Title: Proteome of untreated human colorectal cancer patient-derived organoids (rows 1–366 of 6228)

Organoids grown from colorectal tumours of different patients were expanded in culture medium containing fetal bovine serum and a small amount of matrigel. They were then given fresh medium with DMSO only for 48 hours and harvested as whole-cell lysates. These cells serve as the untreated baseline in a study of how interferon gamma reshapes the peptides that cancer cells display on HLA class I.

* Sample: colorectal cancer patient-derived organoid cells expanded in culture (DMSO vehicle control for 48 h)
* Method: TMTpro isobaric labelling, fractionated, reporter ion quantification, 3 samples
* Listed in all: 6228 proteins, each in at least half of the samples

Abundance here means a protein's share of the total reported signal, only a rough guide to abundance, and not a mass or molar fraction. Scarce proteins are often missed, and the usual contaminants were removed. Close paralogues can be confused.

symbol,accession,amount (%)
AHNAK,Q09666,0.69
PLEC,Q15149,0.43
SPTAN1,Q13813,0.42
HSPD1,P10809,0.41
KRT18,P05783,0.4
DSP,P15924,0.37
MYH9,P35579,0.37
DYNC1H1,Q14204,0.36
GAPDH,P04406,0.35
SPTBN1,Q01082,0.33
PRKDC,P78527,0.33
LRPPRC,P42704,0.27
FASN,P49327,0.27
PPIA,P62937,0.26
ENO1,P06733,0.25
PKM,P14618,0.24
FLNB,O75369,0.24
EEF1A1,P68104,0.23
ACTN4,O43707,0.22
NCL,P19338,0.21
HSPA8,P11142,0.2
IQGAP1,P46940,0.2
EEF2,P13639,0.2
HSPA9,P38646,0.2
HSP90B1,P14625,0.2
PGK1,P00558,0.19
HSPA5,P11021,0.19
VCP,P55072,0.19
PDIA4,P13667,0.19
FLNA,P21333,0.18
LDHB,P07195,0.18
SNRNP200,O75643,0.18
RRBP1,Q9P2E9,0.18
TLN1,Q9Y490,0.18
CLTC,Q00610,0.18
P4HB,P07237,0.17
YWHAE,P62258,0.17
VIL1,P09327,0.17
PRPF8,Q6P2Q9,0.17
LMNA,P02545,0.16
CCT5,P48643,0.16
PDIA3,P30101,0.16
TPI1,P60174,0.16
EPRS1,P07814,0.16
STIP1,P31948,0.16
ATP1A1,P05023,0.16
ANXA2,P07355,0.15
TPR,P12270,0.15
GSTP1,P09211,0.15
NUMA1,Q14980,0.15
LDHA,P00338,0.15
EPB41L2,O43491,0.15
UBA1,P22314,0.15
KRT8,P05787,0.15
GCN1,Q92616,0.15
CCT8,P50990,0.15
XRCC6,P12956,0.15
AHCY,P23526,0.14
SSB,P05455,0.14
HSP90AA1,P07900,0.14
MKI67,P46013,0.14
XRCC5,P13010,0.14
VCL,P18206,0.13
MVP,Q14764,0.13
PARP1,P09874,0.13
HSPA4,P34932,0.13
HYOU1,Q9Y4L1,0.13
ATP5F1A,P25705,0.13
CLCA1,A8K7I4,0.13
ACLY,P53396,0.12
LGALS4,P56470,0.12
SLC12A2,P55011,0.12
RPS3A,P61247,0.12
HSD17B4,P51659,0.12
MYH14,Q7Z406,0.12
TRIM28,Q13263,0.12
MAP4,P27816,0.12
RPN1,P04843,0.12
EIF5B,O60841,0.12
HNRNPU,Q00839,0.12
TXN,P10599,0.12
EIF4G1,Q04637,0.12
DDB1,Q16531,0.12
SYNCRIP,O60506,0.12
KTN1,Q86UP2,0.12
NPM1,P06748,0.12
KRT19,P08727,0.12
FKBP4,Q02790,0.12
RPS3,P23396,0.11
PSMD2,Q13200,0.11
HNRNPK,P61978,0.11
H4C1,P62805,0.11
LARS1,Q9P2J5,0.11
TOP1,P11387,0.11
MDH2,P40926,0.11
FABP1,P07148,0.11
LMNB1,P20700,0.11
IMMT,Q16891,0.11
PA2G4,Q9UQ80,0.11
TAGLN2,P37802,0.11
IDH1,O75874,0.11
ALDOA,P04075,0.11
TKT,P29401,0.11
COPA,P53621,0.1
PDCD6IP,Q8WUM4,0.1
DHX9,Q08211,0.1
PPIB,P23284,0.1
EIF3A,Q14152,0.1
CCT7,Q99832,0.1
TALDO1,P37837,0.1
MTHFD1,P11586,0.1
HADHA,P40939,0.1
SMC1A,Q14683,0.099
SND1,Q7KZF4,0.099
CANX,P27824,0.098
HNRNPR,O43390,0.097
EEF1G,P26641,0.097
SMC3,Q9UQE7,0.097
CAND1,Q86VP6,0.097
FH,P07954,0.097
CAD,P27708,0.097
TPP2,P29144,0.096
SERPINB1,P30740,0.096
ATP5F1B,P06576,0.096
TUFM,P49411,0.095
TCP1,P17987,0.095
IDH2,P48735,0.095
HNRNPM,P52272,0.095
MACF1,Q9UPN3,0.095
CCT2,P78371,0.094
GOLGB1,Q14789,0.093
AGR2,O95994,0.093
HMGCS2,P54868,0.093
USP7,Q93009,0.093
DPP3,Q9NY33,0.093
ATP2A2,P16615,0.092
HSP90AB1,P08238,0.092
PSMD1,Q99460,0.092
COPB1,P53618,0.092
GANAB,Q14697,0.092
GPI,P06744,0.091
DDX1,Q92499,0.091
CKAP5,Q14008,0.09
HDLBP,Q00341,0.09
DDX5,P17844,0.09
COPB2,P35606,0.089
EZR,P15311,0.089
SF3B1,O75533,0.089
OLA1,Q9NTK5,0.088
WDR1,O75083,0.088
CAST,P20810,0.087
IARS1,P41252,0.087
CCT3,P49368,0.087
ARCN1,P48444,0.087
UGGT1,Q9NYU2,0.086
SF3B3,Q15393,0.086
CALR,P27797,0.086
PCNA,P12004,0.086
PGD,P52209,0.085
PRDX1,Q06830,0.085
SYNE2,Q8WXH0,0.085
TJP2,Q9UDY2,0.085
CAP1,Q01518,0.084
ATIC,P31939,0.084
KARS1,Q15046,0.084
KPNB1,Q14974,0.083
RPL3,P39023,0.083
RPL5,P46777,0.083
RPLP0,P05388,0.083
RPS2,P15880,0.083
HNRNPF,P52597,0.083
RPS27A,P62979,0.082
PDCD11,Q14690,0.082
HSPH1,Q92598,0.082
NAT10,Q9H0A0,0.082
HNRNPH1,P31943,0.082
HEATR1,Q9H583,0.082
SF3A1,Q15459,0.082
XPO1,O14980,0.082
ILF3,Q12906,0.082
IPO5,O00410,0.081
LMO7,Q8WWI1,0.081
CTNNA1,P35221,0.081
HUWE1,Q7Z6Z7,0.08
PPA1,Q15181,0.08
NPEPPS,P55786,0.079
DDX21,Q9NR30,0.079
RANBP2,P49792,0.079
EEA1,Q15075,0.078
DIAPH1,O60610,0.078
ALDH2,P05091,0.078
CTNND1,O60716,0.078
CHD4,Q14839,0.077
ALDH18A1,P54886,0.077
SF3B2,Q13435,0.077
SCP2,P22307,0.077
CSE1L,P55060,0.077
EIF4G2,P78344,0.077
AARS1,P49588,0.077
CKAP4,Q07065,0.077
PFN1,P07737,0.077
TPT1,P13693,0.077
UBA2,Q9UBT2,0.077
SERBP1,Q8NC51,0.076
NONO,Q15233,0.076
VARS1,P26640,0.076
MYOF,Q9NZM1,0.076
BCAP31,P51572,0.076
QARS1,P47897,0.075
ANXA5,P08758,0.075
GMPS,P49915,0.075
CFL1,P23528,0.075
ROCK2,O75116,0.075
RACK1,P63244,0.074
TRAP1,Q12931,0.074
PABPC1,P11940,0.074
RARS1,P54136,0.073
CS,O75390,0.073
TCOF1,Q13428,0.073
EIF5A,P63241,0.073
SUPT16H,Q9Y5B9,0.072
JUP,P14923,0.072
KIF5B,P33176,0.072
MCM4,P33991,0.072
ACO2,Q99798,0.072
PRKCSH,P14314,0.072
UBR4,Q5T4S7,0.072
LAMB1,P07942,0.072
COMT,P21964,0.071
HDGF,P51858,0.071
PYGB,P11216,0.071
UGP2,Q16851,0.071
MDH1,P40925,0.071
RPL7A,P62424,0.071
ARPC2,O15144,0.071
EIF3B,P55884,0.07
PSMD3,O43242,0.07
SMC2,O95347,0.07
DDX46,Q7L014,0.07
NOLC1,Q14978,0.07
VDAC1,P21796,0.07
YWHAZ,P63104,0.069
HNRNPL,P14866,0.069
RAB7A,P51149,0.069
ITGA6,P23229,0.069
RPL4,P36578,0.069
YARS1,P54577,0.069
PRMT1,Q99873,0.069
AIFM1,O95831,0.069
RPS10,P46783,0.068
RAD50,Q92878,0.068
H1-5,P16401,0.068
PRPF6,O94906,0.068
IARS2,Q9NSE4,0.068
CAPN1,P07384,0.068
HSPA1B,P0DMV9,0.068
CAT,P04040,0.067
RUVBL1,Q9Y265,0.067
PRDX5,P30044,0.067
PRDX6,P30041,0.067
DHX15,O43143,0.067
XRN2,Q9H0D6,0.067
RPLP2,P05387,0.067
PSMC3,P17980,0.067
SFPQ,P23246,0.067
ACADVL,P49748,0.067
MTREX,P42285,0.066
HSPB1,P04792,0.066
HSPE1,P61604,0.066
DARS1,P14868,0.066
TOP2B,Q02880,0.066
USP5,P45974,0.066
ACAA2,P42765,0.066
ALDH1A1,P00352,0.065
LTA4H,P09960,0.065
ERP29,P30040,0.065
LARP1,Q6PKG0,0.065
API5,Q9BZZ5,0.065
VWA8,A3KMH1,0.065
HADHB,P55084,0.065
CCT6A,P40227,0.065
CARS1,P49589,0.064
PREP,P48147,0.064
SLC25A3,Q00325,0.064
MLEC,Q14165,0.064
RTCB,Q9Y3I0,0.064
KRT20,P35900,0.064
PHB2,Q99623,0.064
GARS1,P41250,0.064
PPID,Q08752,0.063
NUDC,Q9Y266,0.063
CNDP2,Q96KP4,0.063
PKP2,Q99959,0.063
LONP1,P36776,0.063
PSMC1,P62191,0.062
PAICS,P22234,0.062
RPL9,P32969,0.062
EFTUD2,Q15029,0.062
GTF2I,P78347,0.062
GGCT,O75223,0.062
MYO6,Q9UM54,0.062
TXNDC5,Q8NBS9,0.062
RPS19,P39019,0.062
DLD,P09622,0.062
BZW1,Q7L1Q6,0.062
SMC4,Q9NTJ3,0.062
ASNS,P08243,0.062
RPS6,P62753,0.061
RPL7,P18124,0.061
PSAT1,Q9Y617,0.061
NQO1,P15559,0.061
SET,Q01105,0.061
CD2AP,Q9Y5K6,0.061
PRDX2,P32119,0.061
HNRNPA2B1,P22626,0.06
RPL6,Q02878,0.06
MYL12B,O14950,0.06
ACTN1,P12814,0.06
POR,P16435,0.06
CKB,P12277,0.06
UPF1,Q92900,0.06
MYO1D,O94832,0.06
RCN1,Q15293,0.06
AK2,P54819,0.06
FARSB,Q9NSD9,0.059
SLC25A24,Q6NUK1,0.059
PPA2,Q9H2U2,0.059
PRDX3,P30048,0.059
GOLGA4,Q13439,0.059
HSPA4L,O95757,0.059
ACTB,P60709,0.059
PLS1,Q14651,0.059
ETFB,P38117,0.059
NUP133,Q8WUM0,0.059
TP53BP1,Q12888,0.059
RPS15A,P62244,0.058
DDOST,P39656,0.058
PDIA6,Q15084,0.058
UGDH,O60701,0.058
GFPT1,Q06210,0.058
PSMD13,Q9UNM6,0.058
NASP,P49321,0.058
TFRC,P02786,0.058
ETF1,P62495,0.058
PPL,O60437,0.058
APEH,P13798,0.058
TOMM70,O94826,0.058
GART,P22102,0.058
PSMC5,P62195,0.058
STOML2,Q9UJZ1,0.058
SEPTIN9,Q9UHD8,0.058
RPS8,P62241,0.058
GDI2,P50395,0.057
TMED10,P49755,0.057
HADH,Q16836,0.057
TARS1,P26639,0.057
NUP93,Q8N1F7,0.057
HNRNPAB,Q99729,0.057
VPS35,Q96QK1,0.057
C1QBP,Q07021,0.057
DDX18,Q9NVP1,0.056
RPL23A,P62750,0.056
NNT,Q13423,0.056
RUVBL2,Q9Y230,0.056
PCK2,Q16822,0.056
PUF60,Q9UHX1,0.056

Large scaffold and cytoskeletal proteins such as AHNAK, plectin, the spectrins, desmoplakin and myosin-9 lead the list, alongside glycolytic enzymes and chaperones. Keratin 18 and villin-1 rank high, as expected for cells of intestinal epithelial origin.